== dynamin GTPase (dnm2b) in Danio rerio [Q6P122] ==

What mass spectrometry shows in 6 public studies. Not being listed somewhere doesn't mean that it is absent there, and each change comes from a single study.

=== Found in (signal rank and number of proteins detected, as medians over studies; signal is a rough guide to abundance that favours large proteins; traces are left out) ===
- sperm | #460 of 4700 (1 study)
- PAC2 cells | #1200 of 6400 (1 study)
- testis | #660 of 1100 (1 study)
- gastrointestinal tract | #950 of 1700 (1 study)
- liver | #1800 of 5200 (1 study)
- larval trunk | #2700 of 5700 (1 study)